Title: Os05g0432700 Os05g0432700 protein in Oryza sativa

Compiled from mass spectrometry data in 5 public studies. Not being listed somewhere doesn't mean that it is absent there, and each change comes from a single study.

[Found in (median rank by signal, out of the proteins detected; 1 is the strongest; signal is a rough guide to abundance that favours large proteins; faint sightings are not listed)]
* seedling  rank 420 of 4200 (1 study)
* seed  rank 1300 of 6000 (1 study)
* cultured cells  rank 960 of 1900 (1 study)
* leaf  rank 3700 of 8900 (2 studies, 540 to 6800)

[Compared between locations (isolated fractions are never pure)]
* Oryza sativa | seed vs leaf | 8.4× higher (n=3)